**Celsr2 Cadherin EGF LAG seven-pass G-type receptor 2, Mus musculus**

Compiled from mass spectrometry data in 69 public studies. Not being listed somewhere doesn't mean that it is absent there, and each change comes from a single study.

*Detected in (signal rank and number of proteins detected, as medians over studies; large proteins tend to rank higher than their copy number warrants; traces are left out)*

• pelvis: no. 430 of 6100 (1 study)
• femur: no. 600 of 6200 (1 study)
• cerebrospinal fluid: no. 310 of 1500 (6 studies, 210 to 600)
• forearm bone: no. 660 of 6400 (1 study)
• calvaria: no. 1100 of 4600 (1 study)
• small intestine: no. 1400 of 6900 (1 study)
• GT1-7 cells: no. 1200 of 4200 (1 study)
• striatum: no. 2200 of 8300 (2 studies, 2000 to 2500)
• primary neurons: no. 2900 of 9200 (1 study)
• hypothalamus: no. 2500 of 6300 (3 studies, 2100 to 4400)
• cortical GFP-negative cells: no. 2000 of 3900 (2 studies, 1600 to 2500)
• podocytes: no. 2900 of 7400 (1 study)
• cortical neurons: no. 2800 of 6900 (3 studies, 2600 to 3800)
• brain: no. 2900 of 6700 (12 studies, middle half 2400 to 3900)
• dentate gyrus: no. 2400 of 4700 (1 study)
• neocortex: no. 2500 of 5100 (1 study)
• prefrontal cortex: no. 2700 of 5700 (2 studies, 2600 to 2800)
• hippocampal neurons: no. 3300 of 8000 (1 study)
• cerebral cortex: no. 3200 of 6800 (6 studies, 1700 to 3600)
• hippocampus: no. 3200 of 6700 (10 studies, middle half 2700 to 4000)
• embryonic cerebral cortex: no. 3200 of 6200 (2 studies, 2900 to 3600)
• embryo head: no. 3600 of 7400 (1 study)
• thalamus: no. 3900 of 8800 (1 study)
• hippocampal CA pyramidal cell layer: no. 2600 of 3800 (1 study)
• dorsal root ganglion: no. 4000 of 8800 (2 studies, 2600 to 5500)
• kidney: no. 4500 of 11000 (1 study)
• mIMCD3 cells: no. 3400 of 5400 (1 study)
• cortex: no. 3800 of 6700 (1 study)
• cerebellum: no. 3500 of 5500 (1 study)
• liver: no. 4300 of 7200 (4 studies, 1300 to 5000)
• retina: no. 5300 of 7700 (1 study)

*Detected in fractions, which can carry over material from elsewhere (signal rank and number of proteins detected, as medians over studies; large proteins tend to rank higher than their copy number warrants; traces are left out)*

• prefrontal cortex, synaptic membranes: no. 650 of 3100 (1 study)
• cerebellum, synaptic membranes: no. 690 of 3000 (1 study)
• brain, membranes: no. 1000 of 4300 (2 studies, 800 to 1200)
• cerebral cortex, synaptoneurosomes: no. 1700 of 8600 (1 study)
• striatum, synaptosomes: no. 2100 of 7800 (1 study)

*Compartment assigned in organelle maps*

• plasma membrane: cortical neurons

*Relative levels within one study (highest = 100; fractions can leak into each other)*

• brain 100, kidney 62, liver 51
• dorsal root ganglion 100, paw skin 35, dorsal spinal cord 28
• fractions of 4T1 cells: motile vesicles 100, small extracellular vesicles 45, 2800 g pellet 21, blebbisomes 20, down to large extracellular vesicles 18

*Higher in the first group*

• zileuton vs vehicle gel, both with imiquimod [back skin of adult mice]: 1.6-fold (n=6)
• cligosiban vs vehicle gel, both with imiquimod [back skin of adult mice]: 1.7-fold (n=6)
• anti-IL-17RA antibody vs vehicle gel, both with imiquimod [back skin of adult mice]: 1.7-fold (n=6)

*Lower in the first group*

• trametinib plus nintedanib (3 days) vs untreated [secreted proteins in concentrated culture supernatant of mouse 9091 pancreatic cancer cells]: 2.6-fold (n=3)
• trametinib plus nintedanib (7 days) vs untreated [secreted proteins in concentrated culture supernatant of mouse 9091 pancreatic cancer cells]: 2-fold (n=3)
• 4 weeks vs 1 week of age [kidney of C57BL/6J mice]: 1.6-fold (n=10)
• anti-THSD7A IgG vs control IgG, in wild-type mice [isolated glomeruli of mice]: 2-fold (n=7)
• imiquimod with vehicle gel vs vehicle gel only [back skin of adult mice]: 1.9-fold (n=6)

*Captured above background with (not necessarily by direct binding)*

• anti-IgLON5 antibody-induced IgLON5 cluster proximity labeling vs control IgG labeling [primary hippocampal neurons from wild-type neonatal mice cultured to DIV12, biotinylated by antibody-guided proximity labeling]: 3.6-fold (n=4)

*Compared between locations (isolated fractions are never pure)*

• MoVes vs small EVs [extracellular vesicles from mouse 4T1 breast cancer cells]: 2.4-fold higher (n=3)
• MoVes vs large EVs [extracellular vesicles from mouse 4T1 breast cancer cells]: 4.4-fold higher (n=3)
• GFP-positive interneurons vs GFP-negative cells, both from sham mice [Mus musculus]: 2-fold higher (n=6)
• dorsal spinal cord vs dorsal root ganglia [Mus musculus]: 3.6-fold lower (n=6)
• kidney vs brain [Mus musculus]: 1.6-fold lower (n=2)
• liver vs brain [Mus musculus]: 2-fold lower (n=2)